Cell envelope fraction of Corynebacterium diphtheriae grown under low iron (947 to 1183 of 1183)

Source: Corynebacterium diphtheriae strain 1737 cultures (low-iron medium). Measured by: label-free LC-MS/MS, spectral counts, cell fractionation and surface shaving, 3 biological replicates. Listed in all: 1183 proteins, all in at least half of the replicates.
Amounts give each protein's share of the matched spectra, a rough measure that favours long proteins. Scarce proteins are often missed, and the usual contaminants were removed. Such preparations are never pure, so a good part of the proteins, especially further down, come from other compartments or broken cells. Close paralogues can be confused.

gene,protein_id,name,amount (ppm),seen_in
DIP0301,Q6NJU2,YjgF_endoribonc domain-containing protein,200,3/3
DIP1990,Q6NFA4,"Putative ABC transport system, ATP-binding protein",200,3/3
DIP1025,Q6NHV5,"Putative exonuclease, SbcD-family",200,3/3
hmuV,Q6NIY8,Iron-related transport system ATP-binding protein,200,3/3
DIP0915,Q6NI63,MazG domain-containing protein,200,3/3
nrdR,Q6NGS9,Transcriptional repressor NrdR,200,3/3
DIP0398,Q6NJK3,HAD-IB family hydrolase,200,3/3
DIP1514,Q6NGJ9,DUF2469 domain-containing protein,200,3/3
DIP1848,Q6NFN9,Putative membrane protein,200,3/3
DIP0532,Q6NJ80,Putative amylase,200,3/3
DIP0783,Q6NIJ2,DUF3071 domain-containing protein,200,3/3
DIP0160,Q6NK77,Galactan 5-O-arabinofuranosyltransferase,200,3/3
DIP1435,Q6NGS3,Putative carbohydrate carrier protein (PTS system),200,3/3
chrA,Q6NEE8,Two-component response regulator ChrA,200,3/3
DIP0378,Q6NJM0,Putative secreted protein,200,3/3
DIP2332,Q6NEE3,Putative phosphotransferase system protein,200,3/3
rnc,Q6NGH3,Ribonuclease 3,200,3/3
DIP1156,Q6NHI1,DNA helicase,200,3/3
DIP2007,Q6NF87,Rhodanese domain-containing protein,200,2/3
DIP1915,Q6NFH6,Ferric nitrobindin-like protein,200,2/3
DIP1009,Q6NHX1,Uncharacterized protein,200,2/3
DIP0372,Q6NJM6,Putative succinate dehydrogenase iron-sulfur protein,200,2/3
deoC,Q6NJX0,Deoxyribose-phosphate aldolase,200,3/3
DIP0654,Q6NIW2,Nucleoside triphosphate pyrophosphatase,200,3/3
DIP1430,Q6NGS4,1-phosphofructokinase,200,3/3
DIP2005,Q6NF89,Putative D-Ala D-Ala carboxypeptidase,200,3/3
DIP0882,Q6NI95,Putative RNA polymerase sigma factor,200,3/3
ribE,Q6NH27,Riboflavin synthase alpha chain,200,2/3
DIP1974,Q6NFC0,Putative CarD-like transcriptional factor,190,2/3
DIP1352,Q6NGZ5,Phosphotransferase,190,2/3
DIP1210,Q6NHC8,Putative membrane protein,180,2/3
DIP1250,Q6NH90,M18 family aminopeptidase,180,2/3
rfbA,Q6NJN8,Glucose-1-phosphate thymidylyltransferase,180,3/3
DIP0126,Q6NKA8,DUF885 domain-containing protein,180,3/3
DIP1550,Q6NGG7,DUF4921 domain-containing protein,180,3/3
ctaE,Q6NGA0,Cytochrome c oxidase subunit 3,180,3/3
DIP1679,Q6NG54,zf-RING_7 domain-containing protein,180,3/3
ribD,Q6NH26,Riboflavin biosynthesis protein RibD,180,3/3
DIP1374,Q6NGX5,Preprotein translocase subunit YajC,180,3/3
DIP2364,Q6NEB2,Uncharacterized protein,180,3/3
DIP1118,Q6NHL8,"Integral membrane protein, MmpL family",180,3/3
uvrD,Q6NIP2,DNA helicase,180,3/3
DIP1684,Q6NG49,SURF1-like protein,180,3/3
mnmA,Q6NHQ7,tRNA-specific 2-thiouridylase MnmA,180,3/3
DIP0827,Q6NIF0,Putative ATP-dependent helicase,180,3/3
DIP0298,Q6NJU5,Peptidoglycan glycosyltransferase,180,3/3
leuC,Q6NHL0,3-isopropylmalate dehydratase large subunit,180,3/3
DIP2040,Q6NF60,Putative membrane protein,170,3/3
DIP2369,Q6NEA7,Nudix hydrolase domain-containing protein,170,3/3
DIP1484,Q6NGM5,Uroporphyrinogen-III C-methyltransferase,170,3/3
DIP1929,Q6NFG2,Aminotransferase,170,3/3
DIP0920,Q6NI58,Ppx-GppA domain-containing protein,170,2/3
DIP1738,Q6NFZ7,Bac_luciferase domain-containing protein,170,3/3
DIP2051,Q6NF50,Putative membrane protein,170,3/3
DIP2017,Q6NF77,Putative secreted protein,170,3/3
ispH,Q6NI36,4-hydroxy-3-methylbut-2-enyl diphosphate reductase,170,3/3
DIP0168,Q6NK69,Putative glycosyl transferase,170,3/3
DIP1697,Q6NG36,YtxH domain-containing protein,170,3/3
panB,Q6NEB7,3-methyl-2-oxobutanoate hydroxymethyltransferase,170,3/3
grpE,Q6NEZ0,Protein GrpE,170,3/3
rmlB,Q6NJN6,"dTDP-glucose 4,6-dehydratase",170,3/3
accDA,Q6NII8,Putative carboxyltransferase subunit of acetyl-CoA carboxylase,170,3/3
DIP0538,Q6NJ74,DUF4032 domain-containing protein,170,3/3
glk,Q6NGA8,Glucose kinase,170,3/3
DIP1078,Q6NHQ3,ACT domain-containing protein,170,3/3
DIP2345,Q6NED0,Uncharacterized protein,170,3/3
DIP1862,Q6NFM5,Aminoacyl-tRNA hydrolase,170,3/3
ilvB,Q6NHN4,Acetolactate synthase,170,3/3
DIP0272,Q6NJX1,Putative antibiotic resistance protein (Membrane protein),170,3/3
ispE,Q6NIA1,4-diphosphocytidyl-2-C-methyl-D-erythritol kinase,170,3/3
DIP0605,Q6NJ11,AMIN-like domain-containing protein,170,3/3
DIP2339,Q6NED6,Putative major secreted protein,170,3/3
purN,Q6NID9,Phosphoribosylglycinamide formyltransferase,170,3/3
DIP2169,Q6NEU6,Putative membrane protein,170,3/3
hmuU,Q6NIY9,Iron-related transport system membrane protein,170,3/3
rpsN,Q6NIC8,Small ribosomal subunit protein uS14,170,3/3
DIP0647,Q6NIW9,Macro domain-containing protein,170,3/3
cspA,Q6NJS3,Cold-shock protein,170,3/3
DIP1085,Q6NHP6,"Putative iron ABC transport system, ATP-binding protein",170,3/3
DIP1011,Q6NHW9,Putative aldose 1-epimerase,170,3/3
DIP0724,Q6NIP4,Putative membrane transport protein,170,3/3
DIP0429,Q6NJH2,Putative polyprenyl diphosphate synthase component,170,3/3
DIP0916,Q6NI62,Putative secreted protein,170,3/3
DIP1391,Q6NGV9,Putative membrane protein,170,2/3
DIP1383,Q6NGW7,Putative secreted protein,170,3/3
DIP2239,Q6NEN3,Cof-type HAD-IIB family hydrolase,170,3/3
tpx,Q6NGY6,Thiol peroxidase,170,3/3
DIP1271,Q6NH75,Putative kinase,170,3/3
DIP1135,Q6NHK2,Putative kinase,170,3/3
rpsT,Q6NFX0,Small ribosomal subunit protein bS20,170,3/3
DIP1913,Q6NFH7,DAGKc domain-containing protein,170,3/3
DIP1551,Q6NGG6,Putative peptidase,170,2/3
DIP0719,Q6NIP9,DUF3107 domain-containing protein,170,2/3
DIP1401,Q6NGU9,Putative membrane protein,150,2/3
trpB,Q6NEB6,Tryptophan synthase beta chain,150,2/3
DIP0918,Q6NI60,Putative membrane protein,140,2/3
DIP1387,Q6NGW3,HIT domain-containing protein,140,3/3
DIP1194,Q6NHE4,SMC-Scp complex subunit ScpB,140,3/3
dnaG,Q6NG34,DNA primase,140,3/3
DIP1742,Q6NFZ3,Putative oligopeptide ABC transport system membrane protein,140,3/3
DIP1024,Q6NHV6,SWIM-type domain-containing protein,140,3/3
cpfC,Q6NH66,Coproporphyrin III ferrochelatase,140,3/3
ispD,Q6NFC1,2-C-methyl-D-erythritol 4-phosphate cytidylyltransferase,140,3/3
DIP1200,Q6NHD8,Putative membrane protein,140,3/3
DIP1095,Q6NHN7,Conserved hypothetical integral membrane protein,140,3/3
DIP1903,Q6NFI5,tRNA-dihydrouridine synthase,140,3/3
DIP0099,Q6NKD3,Putative RNA polymerase sigma factor,140,3/3
DIP2046,Q6NF55,N-acetyltransferase domain-containing protein,140,3/3
DIP2195,Q6NES2,Conserved putative integral membrane protein,140,3/3
DIP2081,Q6NF19,Putative transcriptional regulator,140,3/3
DIP0847,Q6NID0,DUF294_C domain-containing protein,140,3/3
DIP0064,Q6NKG3,Putative two-component system response regulator,140,3/3
DIP2072,Q6NF29,AbiEi antitoxin N-terminal domain-containing protein,140,3/3
DIP1285,Q6NH61,GATase domain-containing protein,140,3/3
smpB,Q6NIL8,SsrA-binding protein,140,3/3
DIP2311,Q6NEG3,Transcriptional regulator,140,3/3
DIP1763,Q6NFX2,AAA_16 domain-containing protein,140,3/3
DIP1119,Q6NHL7,Conserved hypothetical exported protein,140,3/3
DIP0873,Q6NIA4,Uncharacterized protein,140,3/3
DIP1392,Q6NGV8,RibD_C domain-containing protein,140,3/3
DIP1716,Q6NG18,Putative membrane protein,140,3/3
DIP1948,Q6NFE5,Dihydropteroate synthase,140,2/3
DIP0720,Q6NIP8,Putative membrane protein,140,2/3
DIP0782,Q6NIJ3,Uncharacterized protein,140,2/3
DIP2269,Q6NEK4,DUF2020 domain-containing protein,140,2/3
DIP1178,Q6NHG0,HAD family hydrolase,140,3/3
DIP1996,Q6NF98,Putative membrane protein,140,3/3
DIP0440,Q6NJG2,Putative ABC transport system ATP-binding protein,140,3/3
DIP0572,Q6NJ41,TsaD domain-containing protein,140,3/3
DIP2050,Q6NF51,"Putative ABC transport system, ATP-binding protein",140,3/3
menH,Q6NJH5,Demethylmenaquinone methyltransferase,140,3/3
DIP1765,Q6NFX1,Growth inhibitor PemK,140,3/3
DIP0745,Q6NIM3,Inositol monophosphatase family protein,140,3/3
DIP0533,Q6NJ79,Putative glycosilase,140,3/3
DIP0998,Q6NHY2,Putative membrane protein,140,3/3
etfA,Q6NHR0,Electron transfer flavoprotein alpha-subunit,140,3/3
DIP2166,Q6NEU9,Putative ABC transport system permease protein,140,3/3
dcuB,Q6NHE0,Anaerobic C4-dicarboxylate transporter,140,3/3
argD,Q6NHG7,Acetylornithine aminotransferase,140,3/3
DIP0448,Q6NJF5,Putative ABC transport system ATP-binding protein,140,3/3
DIP1132,Q6NHK5,Putative exported protein,140,3/3
DIP2224,Q6NEP4,Putative fimbrial associated sortase-like protein,140,3/3
menA,Q6NJI3,"1,4-dihydroxy-2-naphthoate octaprenyltransferase",140,3/3
DIP2285,Q6NEI9,Putative cation transport protein,140,3/3
DIP0176,Q6NK61,Aminotran_5 domain-containing protein,140,3/3
pdxT,Q6NK10,Pyridoxal 5'-phosphate synthase subunit PdxT,140,3/3
DIP2126,Q6NEY3,Putative binding-protein-dependent integral membrane transport protein,140,3/3
DIP1548,Q6NGG9,Putative glycerate kinase,140,3/3
DIP2242,Q6NEN0,Septum_form domain-containing protein,140,3/3
rpsO,Q6NGP0,Small ribosomal subunit protein uS15,140,3/3
DIP1286,Q6NH60,UPF0237 protein DIP1286,140,3/3
DIP0395,Q6NJK6,Putative DNA-binding (Excisionase) protein,140,3/3
bcp,Q6NFP4,Bacterioferritin comigratory protein,140,3/3
DIP2303,Q6NEH1,Putative DNA protection during starvation protein,130,2/3
DIP0648,Q6NIW8,Uncharacterized protein,130,2/3
DIP1701,Q6NG32,Putative ribonuclease,130,2/3
DIP1116,Q6NHM0,Putative exported esterase/hydrolase,130,2/3
bioW,Q6NGW9,6-carboxyhexanoate--CoA ligase,130,2/3
DIP0881,Q6NI96,Secreted protein,130,2/3
DIP1856,Q6NFN1,DUF2017 domain-containing protein,130,2/3
DIP0896,Q6NI82,Putative oxydoreductase,130,2/3
ahpD,Q6NGT4,Alkyl hydroperoxide reductase AhpD,130,2/3
DIP1968,Q6NFC6,Trehalose 6-phosphate phosphatase,130,2/3
gdh,Q6NGH0,Glutamate dehydrogenase,130,2/3
DIP1686,Q6NG47,DUF3052 domain-containing protein,130,2/3
metH,Q6NH83,Methionine synthase,130,2/3
DIP0597,Q6NJ19,Uncharacterized protein,130,2/3
aecD,Q6NFZ9,Beta C-S lyase,110,2/3
mutM,Q6NGH4,Formamidopyrimidine-DNA glycosylase,110,2/3
DIP1472,Q6NGN7,Putative transferase,110,2/3
cstS,Q6NJE7,Histidine kinase,110,2/3
DIP0282,Q6NJW1,Putative ABC transport system ATP-binding protein,110,2/3
DIP1016,Q6NHW4,Putative helicase,110,2/3
pth,Q6NI78,Peptidyl-tRNA hydrolase,110,2/3
DIP1575,Q6NGF0,RelA_SpoT domain-containing protein,110,2/3
DIP0179,Q6NK59,Putative membrane protein,110,2/3
bioA,Q6NHE7,Adenosylmethionine-8-amino-7-oxononanoate aminotransferase,100,3/3
dxr,Q6NGL1,1-deoxy-D-xylulose 5-phosphate reductoisomerase,100,3/3
DIP1658,Q6NG72,Putative membrane-anchored protein,100,3/3
DIP2107,Q6NF02,Putative integral membrane transport protein,100,3/3
DIP0175,Q6NK62,"Putative ABC transport system, permease protein",100,3/3
rpmJ,Q6NFL5,Large ribosomal subunit protein bL36,100,3/3
DIP2043,Q6NF58,Putative secreted protein,100,3/3
coaA,Q6NI48,Pantothenate kinase,100,3/3
DIP2095,Q6NF14,Glycoside hydrolase family 76,100,3/3
trxA,Q6NEA2,Thioredoxin,100,3/3
DIP2306,Q6NEG8,Putative hydrolase,100,3/3
DIP1570,Q6NGF5,Putative secreted protein,100,3/3
DIP1298,Q6NH47,Putative ABC transport system ATP-binding protein,100,3/3
DIP1396,Q6NGV4,Putative ribonuclease,100,3/3
truB,P60343,tRNA pseudouridine synthase B,100,3/3
DIP2244,Q6NEM8,ATP-binding protein,100,3/3
ssb2,Q6NEQ1,Single-stranded DNA-binding protein,100,3/3
DIP0183,Q6NK55,Putative transcriptional regulator,100,3/3
DIP1756,Q6NFX9,Putative DNA methyltransferase,100,3/3
DIP1351,Q6NGZ6,AAA domain-containing protein,100,3/3
DIP1260,Q6NH82,Uncharacterized protein,100,3/3
DIP1620,Q6NGA7,Glycosyltransferase family 1 protein,100,3/3
purE,Q6NIV2,N5-carboxyaminoimidazole ribonucleotide mutase,100,3/3
DIP2337,Q6NED8,Putative phage resistance protein,100,3/3
DIP1545,Q6NGH2,DNA-binding protein,100,3/3
DIP2133,Q6NEX6,Putative conserved membrane protein,100,3/3
argR,Q6NHG5,Arginine repressor,100,3/3
DIP2302,Q6NEH2,Putative integral membrane protein,100,3/3
mraZ,Q6NGC0,Transcriptional regulator MraZ,100,3/3
DIP2141,Q6NEW8,UDP-glucose 6-dehydrogenase,100,3/3
rpoE,Q6NIQ8,RNA polymerase sigma factor,100,3/3
DIP2073,Q6NF28,Nucleotidyl transferase AbiEii/AbiGii toxin family protein,100,3/3
ectP,Q6NFZ6,"Ectoine, glycine betaine and proline transport system membrane protein",100,3/3
DIP2192,Q6NES5,Putative exported protein,100,3/3
DIP1710,Q6NG23,Putative ferric uptake regulatory protein,100,2/3
DIP1892,Q6NFJ6,Uncharacterized protein,100,2/3
ribH,P61721,"6,7-dimethyl-8-ribityllumazine synthase",100,2/3
lipB,Q6NG87,Octanoyltransferase,100,2/3
DIP1921,Q6NFH0,SCP_3 domain-containing protein,100,2/3
DIP1704,Q6NG29,Putative secreted protein,100,2/3
mca,Q6NI51,Mycothiol S-conjugate amidase,100,2/3
DIP1735,Q6NG00,Putative ABC transport system ATP-binding membrane protein,100,2/3
ispF,Q6NFC2,"2-C-methyl-D-erythritol 2,4-cyclodiphosphate synthase",100,2/3
DIP1674,Q6NG57,GalKase_gal_bdg domain-containing protein,100,2/3
aroP1,Q6NI02,Aromatic amino acid transport protein,100,2/3
DIP2256,Q6NEL6,AraR_C domain-containing protein,100,2/3
DIP2241,Q6NEN1,Putative GntR-family transcriptional regulator,100,2/3
DIP2295,Q6NEH9,DUF5318 domain-containing protein,100,2/3
DIP1386,Q6NGW4,Phosphatidylinositol phosphate synthase,100,2/3
secY,Q6NJ72,Protein translocase subunit SecY,100,2/3
DIP0501,Q6NJA8,Putative nitrate/nitrite transport system integral membrane protein,100,2/3
DIP2298,Q6NEH6,Putative oxidoreductase,100,2/3
DIP2284,Q6NEJ0,Putative thioredoxin,100,2/3
proB,Q6NFV9,Glutamate 5-kinase,99,2/3
recR,Q6NJY0,Recombination protein RecR,99,2/3
DIP0150,Q6NK87,VOC domain-containing protein,99,2/3
DIP1488,Q6NGM1,"Putative cobyrinic acid A,C-diamide synthase",99,2/3
DIP0643,Q6NIX3,Putative DNA-binding protein,99,2/3
DIP2146,Q6NEW3,Putative integral membrane protein,99,2/3
DIP0781,Q6NIJ4,Putative methyltransferase,99,2/3
DIP1000,Q6NHY0,Conserved hypothetical membrane protein,99,2/3